# PF3D7_0807800 26S proteasome regulatory subunit RPN10, putative, Plasmodium falciparum

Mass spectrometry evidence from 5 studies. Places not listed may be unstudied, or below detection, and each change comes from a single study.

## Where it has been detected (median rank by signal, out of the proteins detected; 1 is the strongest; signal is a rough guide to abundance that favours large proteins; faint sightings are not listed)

* cultured cells — #360 of 3800 (2 studies, 170 to 550)
* stage V gametocytes — #400 of 2300 (1 study)
* cultured cells (Plasmodium falciparum with Homo sapiens) — #660 of 2500 (1 study)
* gametocytes — #870 of 4300 (1 study)
* asexual blood stage (Plasmodium falciparum with Homo sapiens) — #1300 of 5900 (1 study)